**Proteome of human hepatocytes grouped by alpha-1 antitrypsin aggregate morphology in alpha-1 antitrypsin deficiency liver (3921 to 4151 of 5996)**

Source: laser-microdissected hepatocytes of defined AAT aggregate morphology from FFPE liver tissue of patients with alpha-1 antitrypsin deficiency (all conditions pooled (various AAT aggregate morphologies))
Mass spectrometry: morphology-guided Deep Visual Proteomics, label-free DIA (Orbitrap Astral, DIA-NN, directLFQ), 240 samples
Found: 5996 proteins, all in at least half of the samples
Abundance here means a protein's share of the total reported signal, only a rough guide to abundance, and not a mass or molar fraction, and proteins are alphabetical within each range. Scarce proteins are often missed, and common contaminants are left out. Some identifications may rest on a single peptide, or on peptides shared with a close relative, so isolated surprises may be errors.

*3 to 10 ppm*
ABCC12 (ATP-binding cassette sub-family C member 12)
ACTN3 (Alpha-actinin-3)
ADA (Adenosine deaminase)
ADA2 (Adenosine deaminase 2)
ADAM10 (Disintegrin and metalloproteinase domain-containing protein 10)
ADPGK (ADP-dependent glucokinase)
ALG14 (UDP-N-acetylglucosamine transferase subunit ALG14)
ANKRD28 (Serine/threonine-protein phosphatase 6 regulatory ankyrin repeat subunit A)
APOM (Apolipoprotein M)
ARFGAP1 (ADP-ribosylation factor GTPase-activating protein 1)
ARFGAP3 (ADP-ribosylation factor GTPase-activating protein 3)
ARHGAP12 (Rho GTPase-activating protein 12)
ARHGEF2 (Rho guanine nucleotide exchange factor 2)
ARIH1 (E3 ubiquitin-protein ligase ARIH1)
ARVCF (Splicing regulator ARVCF)
ASNS (Asparagine synthetase [glutamine-hydrolyzing])
ATE1 (Arginyl-tRNA--protein transferase 1)
ATM (Serine-protein kinase ATM)
ATP2B1 (Plasma membrane calcium-transporting ATPase 1)
ATP2B2 (Plasma membrane calcium-transporting ATPase 2)
AZU1 (Azurocidin)
BAG1 (BAG family molecular chaperone regulator 1)
BAIAP2L1 (BAR/IMD domain-containing adapter protein 2-like 1)
BCAS3 (BCAS3 microtubule associated cell migration factor)
BLOC1S3 (Biogenesis of lysosome-related organelles complex 1 subunit 3)
BNIP3 (BCL2/adenovirus E1B 19 kDa protein-interacting protein 3)
BORCS5 (BLOC-1-related complex subunit 5)
BPNT2 (Golgi-resident adenosine 3',5'-bisphosphate 3'-phosphatase)
BRI3BP (BRI3-binding protein)
BSDC1 (BSD domain-containing protein 1)
BST1 (ADP-ribosyl cyclase/cyclic ADP-ribose hydrolase 2)
BTAF1 (TATA-binding protein-associated factor 172)
BTN3A3 (Butyrophilin subfamily 3 member A3)
C19orf25 (UPF0449 protein C19orf25)
C2CD5 (C2 domain-containing protein 5)
C6 (Complement component C6)
CAMK2B (Calcium/calmodulin-dependent protein kinase type II subunit beta)
CAMP (Cathelicidin antimicrobial peptide)
CASP10 (Caspase-10)
CCDC102B (Coiled-coil domain-containing protein 102B)
CCDC50 (Coiled-coil domain-containing protein 50)
CDC40 (Pre-mRNA-processing factor 17)
CDHR2 (Cadherin-related family member 2)
CDK18 (Cyclin-dependent kinase 18)
CEBPZ (CCAAT/enhancer-binding protein zeta)
CHMP3 (Charged multivesicular body protein 3)
CHPT1 (Cholinephosphotransferase 1)
CLASP2 (CLIP-associating protein 2)
CLEC4G (C-type lectin domain family 4 member G)
CMC2 (COX assembly mitochondrial protein 2 homolog)
COBL (Protein cordon-bleu)
COMMD9 (COMM domain-containing protein 9)
COX14 (Cytochrome c oxidase assembly protein COX14)
COX15 (Heme A synthase COX15)
COX6A1 (Cytochrome c oxidase subunit 6A1, mitochondrial)
CPA4 (Carboxypeptidase A4)
CPM (Carboxypeptidase M)
CREB1 (Cyclic AMP-responsive element-binding protein 1)
CRTAP (Cartilage-associated protein)
CYP3A5 (Cytochrome P450 3A5)
DDX10 (Probable ATP-dependent RNA helicase DDX10)
DDX31 (ATP-dependent DNA helicase DDX31)
DHRS2 (Dehydrogenase/reductase SDR family member 2, mitochondrial)
DHX36 (ATP-dependent DNA/RNA helicase DHX36)
DMAC2 (Distal membrane-arm assembly complex protein 2)
DNAJC17 (DnaJ homolog subfamily C member 17)
DOCK4 (Dedicator of cytokinesis protein 4)
DPH5 (Diphthine methyl ester synthase)
DPP8 (Dipeptidyl peptidase 8)
EFHD1 (EF-hand domain-containing protein D1)
EIPR1 (EARP and GARP complex-interacting protein 1)
EMC7 (Endoplasmic reticulum membrane protein complex subunit 7)
EMG1 (Ribosomal RNA small subunit methyltransferase NEP1)
ENG (Endoglin)
EOGT (EGF domain-specific O-linked N-acetylglucosamine transferase)
EPN1 (Epsin-1)
EXOSC5 (Exosome complex component RRP46)
FBXO45 (F-box/SPRY domain-containing protein 1)
FCGR3A (Low affinity immunoglobulin gamma Fc region receptor III-A)
FHL1 (Four and a half LIM domains protein 1)
FHL2 (Four and a half LIM domains protein 2)
FIBP (Acidic fibroblast growth factor intracellular-binding protein)
FNBP1 (Formin-binding protein 1)
GBP7 (Guanylate-binding protein 7)
GIGYF2 (GRB10-interacting GYF protein 2)
GLMN (Glomulin)
GLT8D1 (Glycosyltransferase 8 domain-containing protein 1)
HDDC3 (Guanosine-3',5'-bis(diphosphate) 3'-pyrophosphohydrolase MESH1)
HEATR3 (HEAT repeat-containing protein 3)
HELZ2 (3'-5' exoribonuclease HELZ2)
HEMK2 (Methyltransferase HEMK2)
HGSNAT (Heparan-alpha-glucosaminide N-acetyltransferase)
HMGB2 (High mobility group protein B2)
HS2ST1 (Heparan sulfate 2-O-sulfotransferase 1)
HSP90AB4P (Putative heat shock protein HSP 90-beta 4)
IGHV3-49 (Immunoglobulin heavy variable 3-49)
IGLV3-9 (Immunoglobulin lambda variable 3-9)
IL16 (Pro-interleukin-16)
INTS13 (Integrator complex subunit 13)
INTS6 (Integrator complex subunit 6)
IRAK4 (Interleukin-1 receptor-associated kinase 4)
IRF3 (Interferon regulatory factor 3)
ITSN2 (Intersectin-2)
JAGN1 (Protein jagunal homolog 1)
KANK1 (KN motif and ankyrin repeat domain-containing protein 1)
KHDRBS3 (KH domain-containing, RNA-binding, signal transduction-associated protein 3)
KIF11 (Kinesin-like protein KIF11)
KLKB1 (Plasma kallikrein)
LAMTOR2 (Ragulator complex protein LAMTOR2)
LMCD1 (LIM and cysteine-rich domains protein 1)
LRRC57 (Leucine-rich repeat-containing protein 57)
LSM12 (Protein LSM12)
LTBP4 (Latent-transforming growth factor beta-binding protein 4)
LXN (Latexin)
LYRM1 (LYR motif-containing protein 1)
MACO1 (Macoilin)
MAP2K4 (Dual specificity mitogen-activated protein kinase kinase 4)
MLF2 (Myeloid leukemia factor 2)
MME (Neprilysin)
MNDA (Myeloid cell nuclear differentiation antigen)
MPG (DNA-3-methyladenine glycosylase)
MRPL16 (Large ribosomal subunit protein uL16m)
MRPS11 (Small ribosomal subunit protein uS11m)
MRPS31 (Small ribosomal subunit protein mS31)
MRPS34 (Small ribosomal subunit protein mS34)
MTSS2 (Protein MTSS 2)
MTUS1 (Microtubule-associated tumor suppressor 1)
MYH11 (Myosin-11)
NAA50 (N-alpha-acetyltransferase 50)
NDUFAB1 (Acyl carrier protein, mitochondrial)
NHP2 (H/ACA ribonucleoprotein complex subunit 2)
NME6 (Nucleoside diphosphate kinase 6)
NPTN (Neuroplastin)
NRM (Nurim)
NUDCD2 (NudC domain-containing protein 2)
NUP50 (Nuclear pore complex protein Nup50)
OIT3 (Oncoprotein-induced transcript 3 protein)
OSGEPL1 (tRNA N6-adenosine threonylcarbamoyltransferase, mitochondrial)
OXLD1 (Oxidoreductase-like domain-containing protein 1)
P3H1 (Prolyl 3-hydroxylase 1)
PAF1 (RNA polymerase II-associated factor 1 homolog)
PARP12 (Protein mono-ADP-ribosyltransferase PARP12)
PATL1 (Protein PAT1 homolog 1)
PCDHA9 (Protocadherin alpha-9)
PCOLCE (Procollagen C-endopeptidase enhancer 1)
PEA15 (Astrocytic phosphoprotein PEA-15)
PFKFB2 (6-phosphofructo-2-kinase/fructose-2,6-bisphosphatase 2)
PHRF1 (PHD and RING finger domain-containing protein 1)
PISD (Phosphatidylserine decarboxylase proenzyme, mitochondrial)
PKN1 (Serine/threonine-protein kinase N1)
PLPP3 (Phospholipid phosphatase 3)
PLPP6 (Polyisoprenoid diphosphate/phosphate phosphohydrolase PLPP6)
PLRG1 (Pleiotropic regulator 1)
POGLUT3 (Protein O-glucosyltransferase 3)
POLR1C (DNA-directed RNA polymerases I and III subunit RPAC1)
PPP1R13L (RelA-associated inhibitor)
PPP1R3G (Protein phosphatase 1 regulatory subunit 3G)
PPP1R8 (Nuclear inhibitor of protein phosphatase 1)
PPP2R5C (Serine/threonine-protein phosphatase 2A 56 kDa regulatory subunit gamma isoform)
PPP3R1 (Calcineurin subunit B type 1)
PPP4R1 (Serine/threonine-protein phosphatase 4 regulatory subunit 1)
PRUNE1 (Exopolyphosphatase PRUNE1)
PSMG3 (Proteasome assembly chaperone 3)
PTPMT1 (Phosphatidylglycerophosphatase and protein-tyrosine phosphatase 1)
RAB24 (Ras-related protein Rab-24)
RABL6 (Rab-like protein 6)
RAE1 (mRNA export factor RAE1)
RAF1 (RAF proto-oncogene serine/threonine-protein kinase)
RALBP1 (RalA-binding protein 1)
RBM17 (Splicing factor 45)
RBM28 (RNA-binding protein 28)
REEP3 (Receptor expression-enhancing protein 3)
RENBP (N-acylglucosamine 2-epimerase)
REPS2 (RalBP1-associated Eps domain-containing protein 2)
RFC4 (Replication factor C subunit 4)
RICTOR (Rapamycin-insensitive companion of mTOR)
RINT1 (RAD50-interacting protein 1)
RIPOR1 (Rho family-interacting cell polarization regulator 1)
RMC1 (Regulator of MON1-CCZ1 complex)
RPAP3 (RNA polymerase II-associated protein 3)
RRP1 (Ribosomal RNA processing protein 1 homolog A)
RRP1B (Ribosomal RNA processing protein 1 homolog B)
SAMD9 (Sterile alpha motif domain-containing protein 9)
SDCBP (Syntenin-1)
SERPINB2 (Plasminogen activator inhibitor 2)
SERPINB7 (Serpin B7)
SHANK2 (SH3 and multiple ankyrin repeat domains protein 2)
SLC12A7 (Solute carrier family 12 member 7)
SLC29A1 (Equilibrative nucleoside transporter 1)
SLC44A1 (Choline transporter-like protein 1)
SLC44A2 (Choline transporter-like protein 2)
SLC5A6 (Sodium-dependent multivitamin transporter)
SMAD1 (Mothers against decapentaplegic homolog 1)
SMAD2 (Mothers against decapentaplegic homolog 2)
SMAP1 (Stromal membrane-associated protein 1)
SMARCA1 (SWI/SNF-related matrix-associated actin-dependent regulator of chromatin subfamily A member 1)
SNAPIN (SNARE-associated protein Snapin)
SNX8 (Sorting nexin-8)
SPART (Spartin)
SPECC1L (Cytospin-A)
SPPL2A (Signal peptide peptidase-like 2A)
SPTLC1 (Serine palmitoyltransferase 1)
SRSF2 (Serine/arginine-rich splicing factor 2)
SULT1C2 (Sulfotransferase 1C2)
SYAP1 (Synapse-associated protein 1)
TBC1D22A (TBC1 domain family member 22A)
TEFM (Transcription elongation factor, mitochondrial)
TEP1 (Telomerase protein component 1)
TEX10 (Testis-expressed protein 10)
THOC6 (THO complex subunit 6)
THYN1 (Thymocyte nuclear protein 1)
TIMM10 (Mitochondrial import inner membrane translocase subunit Tim10)
TMEM45B (Transmembrane protein 45B)
TMEM51 (Transmembrane protein 51)
TPST2 (Protein-tyrosine sulfotransferase 2)
TRABD (TraB domain-containing protein)
TSC2 (Tuberin)
UBAC1 (Ubiquitin-associated domain-containing protein 1)
UBASH3B (Ubiquitin-associated and SH3 domain-containing protein B)
UBE4B (Ubiquitin conjugation factor E4 B)
UBLCP1 (Ubiquitin-like domain-containing CTD phosphatase 1)
UCKL1 (Uridine-cytidine kinase-like 1)
URM1 (Ubiquitin-related modifier 1)
USP39 (Ubiquitin carboxyl-terminal hydrolase 39)
VASN (Vasorin)
WASH6P (WAS protein family homolog 6)
WDR12 (Ribosome biogenesis protein WDR12)
WDR24 (GATOR2 complex protein WDR24)
XPNPEP2 (Xaa-Pro aminopeptidase 2)
YBX3 (Y-box-binding protein 3)
ZC3H11A (Zinc finger CCCH domain-containing protein 11A)